# 1-Methylguanidine

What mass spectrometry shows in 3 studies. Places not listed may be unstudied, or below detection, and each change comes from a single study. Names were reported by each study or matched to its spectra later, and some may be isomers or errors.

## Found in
fruit (Eriobotrya japonica) [1 study]
urine (Mus musculus) [1 study]
urine (Mus musculus with Bacteroides thetaiotaomicron with Collinsella aerofaciens with Eubacterium rectale with Parabacteroides distasonis with Edwardsiella tarda) [1 study]
urine (Mus musculus with Bacteroides thetaiotaomicron with Collinsella aerofaciens with Eubacterium rectale with Parabacteroides distasonis with Edwardsiella tarda with Clostridium sporogenes) [1 study]
cecal contents (Mus musculus with Citrobacter portucalensis) [1 study]
feces (Mus musculus with Anaerostipes sp.) [1 study]
feces (Mus musculus with Citrobacter portucalensis) [1 study]
blood serum (Mus musculus with Anaerostipes sp.) [1 study]
blood serum (Mus musculus with Citrobacter portucalensis) [1 study]
urine (Mus musculus with Citrobacter portucalensis) [1 study]
cerebral cortex (Rattus norvegicus) [1 study]

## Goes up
feces of adult male Swiss Webster mice; conventional microbiota vs germ-free: 1.6x (n=3)

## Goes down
urine of adult male Swiss Webster mice; conventional microbiota vs germ-free: 1.7x (n=3)